# Mus musculus Immunoglobulin superfamily member 2 (Cd101)

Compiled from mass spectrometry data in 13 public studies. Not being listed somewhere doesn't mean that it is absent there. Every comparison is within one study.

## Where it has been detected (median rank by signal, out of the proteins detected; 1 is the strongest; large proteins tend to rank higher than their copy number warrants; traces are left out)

* induced regulatory T cells | no. 1000 of 3800 (1 study)
* bone marrow neutrophils | no. 1600 of 4100 (2 studies, 1500 to 1600)
* synovial fluid | no. 1200 of 2000 (1 study)
* lung neutrophils | no. 2000 of 4000 (2 studies, 1500 to 2600)
* blood myeloid cells | no. 2500 of 6000 (1 study)
* spinal cord macrophages | no. 3600 of 8400 (1 study)
* femur | no. 4000 of 6200 (1 study)
* Th17 cells | no. 3900 of 6000 (1 study)
* CD8+ T cells | no. 4700 of 7700 (1 study)

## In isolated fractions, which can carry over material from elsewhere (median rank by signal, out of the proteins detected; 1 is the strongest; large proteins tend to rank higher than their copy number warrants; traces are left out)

* induced regulatory T cells, cell surface | no. 180 of 2400 (1 study)

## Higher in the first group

* Wnt5a/Wnt5b double knockout vs wild type, both given DSS, in blood neutrophils from adult mice with DSS-induced colitis: 2.7x (n=3)
* oxaliplatin (25 uM, 48 h) vs vehicle, in cultured dorsal root ganglion explants of adult wild-type mice: 1.5x (n=4)

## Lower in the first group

* Candida albicans infection (5 days) vs PBS injection, in flow-sorted bone marrow neutrophils of adult mice: 7.4x (n=3)